Protein content of human IDH-mutant oligodendroglioma resections (FFPE) [1-252 of 6323]

Formalin-fixed, paraffin-embedded tumour sections from surgical resections of IDH-mutant oligodendrogliomas, both primary and recurrent and of WHO grade 2 and 3, were profiled by label-free mass spectrometry. Oligodendrogliomas are diffuse glial brain tumours defined by an IDH1 or IDH2 mutation and co-deletion of chromosome arms 1p and 19q. The mutant IDH enzyme produces 2-hydroxyglutarate, which inhibits TET demethylases and drives widespread DNA hypermethylation. Resected tumour tissue also contains infiltrated brain, blood and immune cells.

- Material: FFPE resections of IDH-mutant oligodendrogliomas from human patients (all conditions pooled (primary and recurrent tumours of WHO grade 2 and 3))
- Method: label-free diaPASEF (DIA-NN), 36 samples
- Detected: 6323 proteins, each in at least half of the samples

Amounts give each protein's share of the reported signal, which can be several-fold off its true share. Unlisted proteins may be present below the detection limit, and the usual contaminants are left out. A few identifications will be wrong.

1. TUBB2A [Q13885] [23000 ppm]
2. HBB [P68871] [20000 ppm]
3. H4C1 [P62805] [14000 ppm]
4. GFAP [P14136] [14000 ppm]
5. H2AC20/H2AC18 [Q16777] [12000 ppm]
6. TUBA4A [P68366] [9600 ppm]
7. ACTB/ACTG1 [P60709] [8500 ppm]
8. YWHAE [P62258] [7600 ppm]
9. HBA1 [P69905] [7500 ppm]
10. CRYAB [P02511] [6400 ppm]
11. TUBA1A [Q71U36] [6400 ppm]
12. VIM [P08670] [5300 ppm]
13. CLTC [Q00610] [4800 ppm]
14. ALB [P02768] [4800 ppm]
15. UBB/UBC/RPS27A/… [P0CG47] [4100 ppm]
16. PRDX2 [P32119] [4000 ppm]
17. H2BC5 [P58876] [3800 ppm]
18. DPYSL2 [Q16555] [3600 ppm]
19. ENO1 [P06733] [3600 ppm]
20. CKB [P12277] [3500 ppm]
21. MBP [P02686] [3400 ppm]
22. ATP5F1A [P25705] [3300 ppm]
23. GAPDH [P04406] [3200 ppm]
24. ALDOA [P04075] [3200 ppm]
25. ALDOC [P09972] [3200 ppm]
26. LDHB [P07195] [3100 ppm]
27. TKT [P29401] [3000 ppm]
28. PRDX6 [P30041] [2900 ppm]
29. MDH2 [P40926] [2800 ppm]
30. HSPA8 [P11142] [2700 ppm]
31. ATP5F1B [P06576] [2600 ppm]
32. PGAM1 [P18669] [2600 ppm]
33. H3-7 [Q5TEC6] [2500 ppm]
34. HSP90AA1 [P07900] [2500 ppm]
35. H2AC21 [Q8IUE6] [2400 ppm]
36. TUBB3 [Q13509] [2400 ppm]
37. EZR [P15311] [2400 ppm]
38. TUBB [P07437] [2300 ppm]
39. GDI2 [P50395] [2300 ppm]
40. ANXA5 [P08758] [2300 ppm]
41. BCAN [Q96GW7] [2300 ppm]
42. PHGDH [O43175] [2200 ppm]
43. IGKC [P01834] [2200 ppm]
44. HNRNPA2B1 [P22626] [2200 ppm]
45. GNAO1 [P09471] [2200 ppm]
46. GLUD1 [P00367] [2100 ppm]
47. ATP5MF [P56134] [2100 ppm]
48. PKM [P14618] [2100 ppm]
49. HSPE1 [P61604] [2100 ppm]
50. TUBB4A [P04350] [2100 ppm]
51. ATP5PB [P24539] [2000 ppm]
52. HNRNPA1 [P09651] [2000 ppm]
53. Y-FGCZCont00180 (zz_FGCZCont0179_P00761_TRYP_PIG blastpHomologue_4.0e-171) [2000 ppm]
54. HNRNPK [P61978] [1900 ppm]
55. Y-FGCZCont00261 (zz_FGCZCont0260_FGCZCont0260_FGCZCont0260 iRT protein with AAAA spacer) [1900 ppm]
56. EEF1A2 [Q05639] [1900 ppm]
57. PPIA [P62937] [1900 ppm]
58. SPTAN1 [Q13813] [1800 ppm]
59. CS [O75390] [1800 ppm]
60. APOA1 [P02647] [1800 ppm]
61. H1-2 [P16403] [1800 ppm]
62. MAP1B [P46821] [1800 ppm]
63. HNRNPC [P07910] [1800 ppm]
64. SLC25A3 [Q00325] [1700 ppm]
65. HADH [Q16836] [1700 ppm]
66. ACTG2 [P63267] [1700 ppm]
67. HSPA9 [P38646] [1700 ppm]
68. VAT1 [Q99536] [1600 ppm]
69. YWHAZ [P63104] [1600 ppm]
70. ACTN1 [P12814] [1600 ppm]
71. TNR [Q92752] [1600 ppm]
72. LAMP2 [P13473] [1500 ppm]
73. PAFAH1B2 [P68402] [1500 ppm]
74. SLC1A3 [P43003] [1500 ppm]
75. RAB10 [P61026] [1500 ppm]
76. RPS16 [P62249] [1500 ppm]
77. THY1 [P04216] [1400 ppm]
78. HSPD1 [P10809] [1400 ppm]
79. GSN [P06396] [1400 ppm]
80. GNB4 [Q9HAV0] [1400 ppm]
81. PYGB [P11216] [1400 ppm]
82. PEBP1 [P30086] [1400 ppm]
83. RAB7A [P51149] [1400 ppm]
84. PRDX1 [Q06830] [1300 ppm]
85. BASP1 [P80723] [1300 ppm]
86. SLC25A4 [P12235] [1300 ppm]
87. AP2A1 [O95782] [1300 ppm]
88. SLC4A1 [P02730] [1300 ppm]
89. ATP1A1 [P05023] [1300 ppm]
90. MARCKS [P29966] [1300 ppm]
91. RPS7 [P62081] [1300 ppm]
92. SLC25A5 [P05141] [1300 ppm]
93. TRAP1 [Q12931] [1300 ppm]
94. CLU [P10909] [1300 ppm]
95. RPS18 [P62269] [1300 ppm]
96. RAB1B [Q9H0U4] [1300 ppm]
97. ARF5 [P84085] [1200 ppm]
98. SNRPD3 [P62318] [1200 ppm]
99. GDI1 [P31150] [1200 ppm]
100. ABAT [P80404] [1200 ppm]
101. STXBP1 [P61764] [1200 ppm]
102. RPS10 [P46783] [1200 ppm]
103. HP1BP3 [Q5SSJ5] [1200 ppm]
104. MATR3 [P43243] [1200 ppm]
105. ENO2 [P09104] [1200 ppm]
106. AKR1B1 [P15121] [1200 ppm]
107. PHB2 [Q99623] [1200 ppm]
108. NDUFA13 [Q9P0J0] [1200 ppm]
109. PDIA3 [P30101] [1200 ppm]
110. SOD2 [P04179] [1200 ppm]
111. CAMK2B [Q13554] [1100 ppm]
112. GLUL [P15104] [1100 ppm]
113. CNTN1 [Q12860] [1100 ppm]
114. CANX [P27824] [1100 ppm]
115. ATP1A2 [P50993] [1100 ppm]
116. ANXA6 [P08133] [1100 ppm]
117. CNP [P09543] [1100 ppm]
118. GSTP1 [P09211] [1100 ppm]
119. ACAT1 [P24752] [1100 ppm]
120. SLC25A11 [Q02978] [1100 ppm]
121. DLD [P09622] [1100 ppm]
122. ALDH2 [P05091] [1100 ppm]
123. NCAN [O14594] [1100 ppm]
124. PFN1 [P07737] [1100 ppm]
125. GSTO1 [P78417] [1100 ppm]
126. DYNC1H1 [Q14204] [1100 ppm]
127. HSP90AB1 [P08238] [1100 ppm]
128. NCOR1 [O75376] [1000 ppm]
129. PLEC [Q15149] [1000 ppm]
130. INA [Q16352] [1000 ppm]
131. AHCY [P23526] [1000 ppm]
132. PRDX3 [P30048] [1000 ppm]
133. ARHGDIA [P52565] [1000 ppm]
134. TUBB6 [Q9BUF5] [1000 ppm]
135. HADHA [P40939] [990 ppm]
136. RPS28 [P62857] [980 ppm]
137. GPI [P06744] [980 ppm]
138. RPL3 [P39023] [970 ppm]
139. EEF2 [P13639] [970 ppm]
140. RPS11 [P62280] [970 ppm]
141. SEPTIN7 [Q16181] [960 ppm]
142. UBA1 [P22314] [950 ppm]
143. HADHB [P55084] [950 ppm]
144. SIRPA [P78324] [950 ppm]
145. SEPTIN2 [Q15019] [940 ppm]
146. MAPT [P10636] [930 ppm]
147. VCAN [P13611] [930 ppm]
148. MAPK1 [P28482] [930 ppm]
149. IGHG1 [P01857] [920 ppm]
150. RPL4 [P36578] [910 ppm]
151. IDH2 [P48735] [910 ppm]
152. BLVRA [P53004] [910 ppm]
153. RBMX [P38159] [910 ppm]
154. PPIF [P30405] [900 ppm]
155. HK1 [P19367] [900 ppm]
156. PGK1 [P00558] [880 ppm]
157. FGA [P02671] [870 ppm]
158. ATP5PO [P48047] [870 ppm]
159. YWHAB [P31946] [870 ppm]
160. SPTBN1 [Q01082] [860 ppm]
161. SERPINA3 [P01011] [860 ppm]
162. MAP2 [P11137] [850 ppm]
163. NCAM1 [P13591] [850 ppm]
164. EEF1A1/EEF1A1P5 [P68104] [850 ppm]
165. NEFL [P07196] [840 ppm]
166. RPS9 [P46781] [840 ppm]
167. PSMB2 [P49721] [840 ppm]
168. CNDP2 [Q96KP4] [840 ppm]
169. EEF1G [P26641] [830 ppm]
170. Y-FGCZCont00021 (zz_FGCZCont0020_P02770_ALBU_RAT blastpHomologue_0.0) [830 ppm]
171. SLC1A4 [P43007] [830 ppm]
172. H1-0 [P07305] [830 ppm]
173. SNRPE [P62304] [830 ppm]
174. ALDH6A1 [Q02252] [830 ppm]
175. HNRNPU [Q00839] [830 ppm]
176. LAP3 [P28838] [810 ppm]
177. HSPB1 [P04792] [810 ppm]
178. PRDX5 [P30044] [810 ppm]
179. GOT2 [P00505] [800 ppm]
180. CAND1 [Q86VP6] [800 ppm]
181. DDX17 [Q92841] [790 ppm]
182. FGG [P02679] [790 ppm]
183. PHYHIPL [Q96FC7] [790 ppm]
184. HEPACAM [Q14CZ8] [790 ppm]
185. MGST3 [O14880] [780 ppm]
186. LSAMP [Q13449] [780 ppm]
187. PFKM [P08237] [780 ppm]
188. NDUFA9 [Q16795] [780 ppm]
189. RPS15A [P62244] [780 ppm]
190. ETFA [P13804] [780 ppm]
191. RPS14 [P62263] [780 ppm]
192. TPI1 [P60174] [780 ppm]
193. HNRNPD [Q14103] [780 ppm]
194. PFN2 [P35080] [780 ppm]
195. CAPZA2 [P47755] [770 ppm]
196. PDHA1 [P08559] [770 ppm]
197. VDAC2 [P45880] [770 ppm]
198. VCP [P55072] [770 ppm]
199. YWHAQ [P27348] [770 ppm]
200. TPM4 [P67936] [770 ppm]
201. TF [P02787] [770 ppm]
202. DDT [P30046] [770 ppm]
203. EPB41L2 [O43491] [770 ppm]
204. CALM1/CALM2/CALM3 [P0DP23] [750 ppm]
205. UCHL1 [P09936] [750 ppm]
206. DPYSL3 [Q14195] [750 ppm]
207. ATP5PD [O75947] [740 ppm]
208. SFPQ [P23246] [740 ppm]
209. VTN [P04004] [740 ppm]
210. ALDH5A1 [P51649] [740 ppm]
211. ATP1B1 [P05026] [730 ppm]
212. FTL [P02792] [730 ppm]
213. SYN1 [P17600] [720 ppm]
214. NME2 [P22392] [720 ppm]
215. SERPINA1 [P01009] [710 ppm]
216. GNB1 [P62873] [710 ppm]
217. ACO2 [Q99798] [710 ppm]
218. NDUFS8 [O00217] [710 ppm]
219. CTNND2 [Q9UQB3] [700 ppm]
220. ABCA2 [Q9BZC7] [700 ppm]
221. STIP1 [P31948] [700 ppm]
222. HNRNPM [P52272] [700 ppm]
223. SLC3A2 [P08195] [690 ppm]
224. NME1 [P15531] [680 ppm]
225. CYCS [P99999] [680 ppm]
226. EIF4A1 [P60842] [680 ppm]
227. PPIB [P23284] [680 ppm]
228. TCP1 [P17987] [680 ppm]
229. AHCYL1 [O43865] [680 ppm]
230. HNRNPH1 [P31943] [680 ppm]
231. RPL21 [P46778] [670 ppm]
232. RAP1A [P62834] [670 ppm]
233. RPLP0 [P05388] [670 ppm]
234. C3 [P01024] [670 ppm]
235. DNM3 [Q9UQ16] [670 ppm]
236. SRI [P30626] [660 ppm]
237. GPM6A [P51674] [660 ppm]
238. NDRG2 [Q9UN36] [650 ppm]
239. MYEF2 [Q9P2K5] [650 ppm]
240. FLNA [P21333] [650 ppm]
241. HNRNPUL2 [Q1KMD3] [650 ppm]
242. RPL7 [P18124] [650 ppm]
243. HSPA6 [P17066] [650 ppm]
244. ARPC4 [P59998] [640 ppm]
245. GANAB [Q14697] [640 ppm]
246. IGLC2 [P0DOY2] [640 ppm]
247. LDHA [P00338] [640 ppm]
248. CTSD [P07339] [630 ppm]
249. PLP1 [P60201] [630 ppm]
250. SRSF1 [Q07955] [630 ppm]
251. YWHAG [P61981] [630 ppm]
252. CA1 [P00915] [630 ppm]

Tubulins, histones and hemoglobin chains lead the list, with actin and other cytoskeletal proteins close behind, alongside the glial markers GFAP, brevican (BCAN) and alpha-crystallin B, as expected for diffuse glioma infiltrating brain. Myelin basic protein reflects residual white matter or oligodendroglial lineage features. Hemoglobin chains, albumin and immunoglobulin kappa are present because resected tissue holds blood. The values are shares of the total protein signal, not absolute amounts, and the replicates include primary and recurrent samples that may come from the same patients.